## Melezitose

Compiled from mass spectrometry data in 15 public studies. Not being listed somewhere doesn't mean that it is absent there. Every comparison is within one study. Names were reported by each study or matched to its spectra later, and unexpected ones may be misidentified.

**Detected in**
• liver (Mus musculus); 2 studies
• bulb (Allium sativum); 1 study
• whole larvae (Centroptilum triangulifer); 1 study
• mother bulb (Corydalis yanhusuo); 1 study
• son bulb (Corydalis yanhusuo); 1 study
• whole body (Drosophila melanogaster); 1 study
• head (Drosophila melanogaster); 1 study
• fruit (Eriobotrya japonica); 1 study
• feces (Felis catus); 1 study
• fruit (Fragaria x ananassa); 1 study
• leaf (Lactuca sativa); 1 study
• fruit (Malus domestica); 1 study
• pupa (Megachile rotundata); 1 study
• juvenile (Metacarcinus magister); 1 study
• kidney (Mus musculus); 1 study
• lung (Mus musculus); 1 study
• bone marrow-derived macrophages (Mus musculus); 1 study
• cecal contents (Mus musculus with Clostridium sporogenes); 1 study
• feces (Mus musculus with Clostridium sporogenes); 1 study
• blood serum (Mus musculus); 1 study
• urine (Mus musculus); 1 study
• cecal contents (Mus musculus); 1 study
• cecal contents (Mus musculus with Eggerthella lenta); 1 study
• large intestine contents (Mus musculus); 1 study
• large intestine contents (Mus musculus with Eggerthella lenta); 1 study
• small intestine contents (Mus musculus); 1 study
• small intestine contents (Mus musculus with Eggerthella lenta); 1 study
• heart (Mus musculus); 1 study
• leaf (Ocimum basilicum); 1 study
• fruit (Prunus armeniaca); 1 study
• fruit (Solanum lycopersicum); 1 study
• feces (Sus scrofa with Escherichia coli); 1 study

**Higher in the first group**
• feces of healthy adult domestic shorthair cats | clindamycin with placebo (days 26-28) vs baseline | 26-fold (n=8)
• feces of healthy adult domestic shorthair cats | clindamycin with synbiotic (days 26-28) vs baseline | 18-fold (n=8)
• feces of healthy adult domestic shorthair research cats | clindamycin with placebo (end of 21-day treatment) vs baseline | 56-fold (n=4)
• feces of healthy adult domestic shorthair research cats | clindamycin with synbiotic (end of 21-day treatment) vs baseline | 23-fold (n=7)
• bodies of adult Drosophila melanogaster flies | high-fat diet (cornmeal + 15% coconut oil) vs non-fat cornmeal diet | 4.4-fold (n=24)

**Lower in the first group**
• whole pupae of the alfalfa leafcutting bee Megachile rotundata | red-eye pupae vs prepupae | 2.2-fold (n=20)
• whole pupae of the alfalfa leafcutting bee Megachile rotundata | melanized pupae vs red-eye pupae | 2-fold (n=20)
• son bulbs of field-grown Corydalis yanhusuo | maturity period vs expansion period | 5-fold (n=3)